GLYMA_14G009300 – Glucose-1-phosphate adenylyltransferase, Glycine max

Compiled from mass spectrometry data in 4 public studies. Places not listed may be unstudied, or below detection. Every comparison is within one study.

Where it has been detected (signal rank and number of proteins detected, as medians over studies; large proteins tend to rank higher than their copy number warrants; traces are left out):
- radicle  #520 of 3100 (1 study)
- leaf (Glycine max with Tetranychus urticae)  #400 of 840 (1 study)
- leaf  #1400 of 4000 (2 studies, 390 to 2400)
- alternative protein food  #1800 of 4300 (1 study)

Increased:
- leaves of soybean plants (Glycine max); Tetranychus urticae infestation (21 days) vs not infested: quantified only in infested 21 days (n=3)